# CTHT_0047210 (CCHC-type domain-containing protein) in Chaetomium thermophilum

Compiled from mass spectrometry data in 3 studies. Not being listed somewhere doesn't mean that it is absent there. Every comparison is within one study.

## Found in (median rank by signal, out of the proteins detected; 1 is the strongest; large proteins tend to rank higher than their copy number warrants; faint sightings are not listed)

• cultured cells	rank 600 of 5000 (1 study)
• mycelium	rank 1500 of 3700 (1 study)

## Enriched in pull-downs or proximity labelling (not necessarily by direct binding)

• SND3-TwinStrep/CCDC47-FLAG pull-down vs wild-type control pull-down — anti-FLAG pull-downs from Chaetomium thermophilum membranes — quantified only in SND3/CCDC47 IP (n=4)
• SND3-TwinStrep/CCDC47-FLAG pull-down vs wild-type control pull-down, both in the ribosome-pellet fraction — ribosome-pellet fraction of anti-FLAG pull-downs from Chaetomium thermophilum membranes — quantified only in SND3/CCDC47 pellet (n=4)